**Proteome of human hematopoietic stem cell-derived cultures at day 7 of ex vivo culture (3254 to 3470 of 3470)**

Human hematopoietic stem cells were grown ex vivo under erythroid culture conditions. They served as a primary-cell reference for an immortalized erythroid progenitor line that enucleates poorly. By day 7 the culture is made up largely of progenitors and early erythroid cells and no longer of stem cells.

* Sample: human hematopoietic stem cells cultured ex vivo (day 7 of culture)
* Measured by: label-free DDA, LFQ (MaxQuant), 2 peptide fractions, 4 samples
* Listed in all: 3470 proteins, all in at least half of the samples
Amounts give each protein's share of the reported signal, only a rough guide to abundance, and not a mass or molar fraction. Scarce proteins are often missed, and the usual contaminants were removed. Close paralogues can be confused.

* SHFL [6.2 ppm, detected in 3 of 4]
* ELANE [6.2 ppm, detected in 2 of 4]
* SUPV3L1 [6.2 ppm]
* PLBD2 [6.2 ppm, detected in 2 of 4]
* IRF2BPL [6.2 ppm, detected in 3 of 4]
* ATG4A [6.1 ppm, detected in 3 of 4]
* TBC1D5 [6.1 ppm, detected in 2 of 4]
* SAA4 [6.1 ppm, detected in 2 of 4]
* ISOC2 [6.1 ppm, detected in 3 of 4]
* NANP [6.1 ppm, detected in 2 of 4]
* TMEM192 [6.1 ppm, detected in 2 of 4]
* TIMELESS [6.1 ppm, detected in 2 of 4]
* CCDC88A [6 ppm, detected in 3 of 4]
* GAN [6 ppm, detected in 2 of 4]
* MBD1 [6 ppm, detected in 2 of 4]
* CFDP1 [6 ppm, detected in 2 of 4]
* ERLEC1 [5.9 ppm, detected in 2 of 4]
* BRD2 [5.9 ppm, detected in 2 of 4]
* VTI1B [5.9 ppm, detected in 2 of 4]
* AGL [5.9 ppm, detected in 2 of 4]
* TRIM65 [5.9 ppm, detected in 3 of 4]
* FAM118B [5.9 ppm, detected in 2 of 4]
* SKA3 [5.8 ppm, detected in 2 of 4]
* FAM3C [5.8 ppm, detected in 2 of 4]
* ACACA [5.8 ppm]
* PFKFB4 [5.8 ppm, detected in 2 of 4]
* INTS12 [5.8 ppm, detected in 2 of 4]
* PPP2R5C [5.6 ppm, detected in 2 of 4]
* PIK3R4 [5.6 ppm, detected in 2 of 4]
* RAB27A [5.6 ppm, detected in 2 of 4]
* PGPEP1 [5.6 ppm, detected in 3 of 4]
* ADPGK [5.5 ppm, detected in 2 of 4]
* SIN3A [5.5 ppm, detected in 2 of 4]
* WDR89 [5.5 ppm, detected in 2 of 4]
* ZC3H7B [5.5 ppm, detected in 2 of 4]
* IGF2BP3 [5.5 ppm]
* QSOX2 [5.5 ppm]
* TIMM22 [5.4 ppm, detected in 2 of 4]
* PALS2 [5.4 ppm, detected in 3 of 4]
* SAMHD1 [5.4 ppm, detected in 2 of 4]
* CEP170 [5.4 ppm, detected in 2 of 4]
* UNK [5.3 ppm, detected in 2 of 4]
* TMEM43 [5.3 ppm, detected in 2 of 4]
* KIF20A [5.3 ppm, detected in 2 of 4]
* NAT1 [5.3 ppm, detected in 3 of 4]
* PON2 [5.3 ppm, detected in 2 of 4]
* NUDT16 [5.2 ppm, detected in 2 of 4]
* IMPA2 [5.2 ppm, detected in 2 of 4]
* NSRP1 [5.2 ppm, detected in 2 of 4]
* PAXBP1 [5.2 ppm, detected in 2 of 4]
* RFC1 [5.1 ppm, detected in 2 of 4]
* EMC7 [5.1 ppm, detected in 2 of 4]
* HSPB1 [5.1 ppm]
* WDR73 [5.1 ppm, detected in 3 of 4]
* COX20 [5 ppm, detected in 2 of 4]
* TTC19 [5 ppm, detected in 2 of 4]
* SCRIB [5 ppm, detected in 2 of 4]
* POLR1B [5 ppm, detected in 2 of 4]
* ARAF [5 ppm, detected in 2 of 4]
* NAA30 [5 ppm, detected in 2 of 4]
* SCARB2 [4.9 ppm, detected in 2 of 4]
* UBR1 [4.9 ppm, detected in 2 of 4]
* COQ8A [4.9 ppm, detected in 2 of 4]
* DHX33 [4.8 ppm, detected in 2 of 4]
* ATP6V0A2 [4.8 ppm, detected in 2 of 4]
* IFRD2 [4.8 ppm, detected in 3 of 4]
* RBM7 [4.8 ppm, detected in 2 of 4]
* PRMT7 [4.8 ppm, detected in 2 of 4]
* LPCAT3 [4.7 ppm, detected in 2 of 4]
* CSTF2 [4.7 ppm, detected in 2 of 4]
* MSI2 [4.7 ppm, detected in 2 of 4]
* UAP1 [4.7 ppm]
* NSUN5 [4.7 ppm]
* ABCB7 [4.6 ppm, detected in 2 of 4]
* STX12 [4.5 ppm, detected in 2 of 4]
* RIPOR1 [4.5 ppm]
* HGH1 [4.5 ppm, detected in 2 of 4]
* CRADD [4.5 ppm, detected in 2 of 4]
* SPECC1 [4.4 ppm, detected in 2 of 4]
* UBXN6 [4.4 ppm, detected in 2 of 4]
* SLC35B2 [4.4 ppm, detected in 2 of 4]
* POLR1E [4.3 ppm, detected in 3 of 4]
* C2CD5 [4.3 ppm, detected in 2 of 4]
* PIP4K2C [4.3 ppm, detected in 2 of 4]
* MARK3 [4.3 ppm, detected in 2 of 4]
* EMC8 [4.2 ppm, detected in 2 of 4]
* NDUFS6 [4.2 ppm, detected in 2 of 4]
* SP100 [4.2 ppm, detected in 2 of 4]
* PRG3 [4.2 ppm, detected in 2 of 4]
* KLF16 [4.2 ppm, detected in 2 of 4]
* ERVK3-1 [4.2 ppm, detected in 2 of 4]
* KIF22 [4.2 ppm, detected in 3 of 4]
* TOM1 [4.1 ppm, detected in 2 of 4]
* TRABD [4.1 ppm, detected in 2 of 4]
* MND1 [4.1 ppm, detected in 2 of 4]
* SUGP2 [4.1 ppm, detected in 2 of 4]
* UXT [4.1 ppm, detected in 2 of 4]
* SLC25A21 [4.1 ppm, detected in 3 of 4]
* NATD1 [4 ppm, detected in 3 of 4]
* ZNF787 [4 ppm, detected in 2 of 4]
* STAT6 [4 ppm, detected in 2 of 4]
* POP4 [3.9 ppm, detected in 2 of 4]
* RNF213 [3.9 ppm, detected in 2 of 4]
* DUS1L [3.9 ppm, detected in 2 of 4]
* BCL2L1 [3.9 ppm]
* PPP1R9B [3.8 ppm, detected in 2 of 4]
* TMED4 [3.8 ppm, detected in 2 of 4]
* ALDH3A2 [3.7 ppm, detected in 2 of 4]
* HTRA2 [3.7 ppm, detected in 3 of 4]
* STX4 [3.7 ppm, detected in 2 of 4]
* PTGR3 [3.7 ppm, detected in 2 of 4]
* FYCO1 [3.7 ppm, detected in 2 of 4]
* FANCD2 [3.7 ppm, detected in 2 of 4]
* ERCC5 [3.7 ppm, detected in 2 of 4]
* STX8 [3.6 ppm, detected in 2 of 4]
* LRP1 [3.6 ppm, detected in 2 of 4]
* PPM1B [3.6 ppm, detected in 2 of 4]
* RBM28 [3.6 ppm]
* CRK [3.6 ppm, detected in 2 of 4]
* DENND4A [3.6 ppm, detected in 2 of 4]
* CLP1 [3.5 ppm, detected in 2 of 4]
* KLHL18 [3.5 ppm, detected in 2 of 4]
* USP25 [3.5 ppm, detected in 2 of 4]
* WASHC5 [3.5 ppm, detected in 2 of 4]
* SIRT6 [3.5 ppm, detected in 2 of 4]
* GALK2 [3.4 ppm, detected in 2 of 4]
* TANGO2 [3.4 ppm, detected in 2 of 4]
* ELL [3.4 ppm, detected in 2 of 4]
* PM20D2 [3.3 ppm, detected in 2 of 4]
* DDX49 [3.3 ppm, detected in 2 of 4]
* VPS45 [3.3 ppm, detected in 2 of 4]
* NPL [3.3 ppm, detected in 3 of 4]
* MANBA [3.2 ppm, detected in 2 of 4]
* ARIH2 [3.2 ppm, detected in 2 of 4]
* WDR83 [3.2 ppm, detected in 2 of 4]
* MAP2K4 [3.1 ppm, detected in 2 of 4]
* NBR1 [3.1 ppm, detected in 2 of 4]
* NIT1 [3.1 ppm, detected in 2 of 4]
* TPRG1L [3 ppm, detected in 2 of 4]
* PSMG3 [2.9 ppm, detected in 2 of 4]
* ZFPM1 [2.9 ppm, detected in 2 of 4]
* GCA [2.9 ppm, detected in 3 of 4]
* SLC4A1 [2.9 ppm, detected in 3 of 4]
* DENND4C [2.8 ppm, detected in 2 of 4]
* HECTD4 [2.8 ppm, detected in 2 of 4]
* TRIM56 [2.7 ppm, detected in 2 of 4]
* PRORP [2.7 ppm, detected in 2 of 4]
* TSPAN13 [2.7 ppm, detected in 2 of 4]
* CUL5 [2.7 ppm, detected in 2 of 4]
* CFAP20 [2.7 ppm, detected in 2 of 4]
* SRPRA [2.7 ppm, detected in 2 of 4]
* ASS1 [2.6 ppm, detected in 2 of 4]
* TTC5 [2.6 ppm, detected in 2 of 4]
* RHAG [2.6 ppm, detected in 2 of 4]
* CPT2 [2.6 ppm]
* EML2 [2.6 ppm, detected in 2 of 4]
* ATG13 [2.5 ppm, detected in 2 of 4]
* CIZ1 [2.5 ppm, detected in 2 of 4]
* UBAC1 [2.4 ppm, detected in 2 of 4]
* LARS2 [2.4 ppm, detected in 2 of 4]
* CDK5RAP2 [2.3 ppm, detected in 2 of 4]
* MTCH1 [2.3 ppm, detected in 2 of 4]
* IVNS1ABP [2.3 ppm, detected in 2 of 4]
* APOBEC3C [2.3 ppm, detected in 2 of 4]
* INCENP [2.3 ppm, detected in 2 of 4]
* MVP [2.2 ppm, detected in 3 of 4]
* GFM2 [2.2 ppm, detected in 2 of 4]
* CENPM [2.2 ppm, detected in 2 of 4]
* ECSIT [2.1 ppm, detected in 2 of 4]
* ZWILCH [2.1 ppm, detected in 2 of 4]
* CTU2 [2.1 ppm]
* NDUFS8 [2.1 ppm, detected in 2 of 4]
* MIOS [2.1 ppm, detected in 2 of 4]
* CYP51A1 [2.1 ppm, detected in 3 of 4]
* CIT [2 ppm, detected in 2 of 4]
* WASF2 [2 ppm, detected in 2 of 4]
* ATE1 [1.9 ppm, detected in 2 of 4]
* C4BPA [1.9 ppm, detected in 3 of 4]
* GNPAT [1.9 ppm, detected in 2 of 4]
* NCAPG2 [1.8 ppm, detected in 2 of 4]
* EIF2AK1 [1.8 ppm, detected in 2 of 4]
* GSTT1 [1.8 ppm, detected in 2 of 4]
* TRIM27 [1.8 ppm, detected in 2 of 4]
* MAPRE3 [1.7 ppm, detected in 2 of 4]
* LYZ [1.7 ppm, detected in 2 of 4]
* MAP1S [1.7 ppm, detected in 2 of 4]
* TFB2M [1.6 ppm, detected in 2 of 4]
* KLHL7 [1.6 ppm, detected in 2 of 4]
* ARMC10 [1.5 ppm, detected in 2 of 4]
* UBE3C [1.4 ppm, detected in 2 of 4]
* PBXIP1 [1.4 ppm, detected in 2 of 4]
* CTH [1.3 ppm, detected in 3 of 4]
* ACSL1 [1.3 ppm]
* NCEH1 [1.3 ppm, detected in 2 of 4]
* EPHX1 [1.3 ppm, detected in 2 of 4]
* HDHD2 [1.3 ppm, detected in 2 of 4]
* TTC1 [1.2 ppm, detected in 2 of 4]
* ATP6V0A1 [1.2 ppm, detected in 2 of 4]
* MGST3 [1.1 ppm, detected in 2 of 4]
* DPH2 [1.1 ppm, detected in 2 of 4]
* POR [1.1 ppm, detected in 2 of 4]
* SERPINB6 [1 ppm, detected in 3 of 4]
* IFIT3 [1 ppm, detected in 2 of 4]
* TNS1 [0.96 ppm, detected in 2 of 4]
* PTPMT1 [0.94 ppm, detected in 2 of 4]
* DCAF1 [0.94 ppm, detected in 2 of 4]
* RFK [0.91 ppm, detected in 2 of 4]
* ARG1 [0.81 ppm, detected in 3 of 4]
* MYL4 [0.79 ppm, detected in 2 of 4]
* SCIN [0.76 ppm]
* ORC3 [0.75 ppm, detected in 2 of 4]
* OCIAD2 [0.55 ppm, detected in 2 of 4]
* OAS3 [0.46 ppm, detected in 2 of 4]
* EPB42 [0.34 ppm, detected in 2 of 4]
* CKB [0.28 ppm, detected in 2 of 4]
* SHTN1 [0.25 ppm, detected in 2 of 4]
* VIL1 [0.25 ppm, detected in 3 of 4]